# Plasmodium falciparum PF3D7_1221900, Uncharacterized protein [Q8I5J4]

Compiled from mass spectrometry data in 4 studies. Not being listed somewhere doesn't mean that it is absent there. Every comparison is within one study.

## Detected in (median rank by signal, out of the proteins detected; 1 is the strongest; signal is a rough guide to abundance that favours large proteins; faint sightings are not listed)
cultured cells  no. 1000 of 3500 (1 study)
asexual blood stage (Plasmodium falciparum with Homo sapiens)  no. 1400 of 5900 (1 study)
gametocytes  no. 2000 of 4300 (1 study)

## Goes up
Plasmodium falciparum IGP2 gametocytes in cultured human red blood cells; DPL deletion vs wild type, day 6: 1.5× (n=4)
Plasmodium falciparum IGP2 gametocytes in cultured human red blood cells; DPL deletion vs wild type, day 9: 1.7× (n=4)
Plasmodium falciparum IGP2 gametocytes in cultured human red blood cells; DPL deletion vs wild type, day 12: 1.5× (n=4)

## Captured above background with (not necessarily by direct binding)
streptavidin pull-downs from Plasmodium falciparum 3D7 blood-stage parasites expressing 2xFKBP-PfVAP and FRB-miniTurbo; rapalog-induced miniTurbo recruitment to PfVAP vs no rapalog: 2.5× (n=3)